Macaca mulatta TMSB10, Thymosin beta [F7F536]

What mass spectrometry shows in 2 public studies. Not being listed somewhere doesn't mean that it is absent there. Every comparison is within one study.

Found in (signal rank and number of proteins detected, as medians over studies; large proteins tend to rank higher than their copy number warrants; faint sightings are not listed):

- frontal pole — #3200 of 6000 (1 study)
- spleen — #4500 of 6400 (1 study)

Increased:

- albumin-depleted amniotic fluid from pregnant rhesus macaques; gestation day 135 vs day 85: 1.5x (n=7)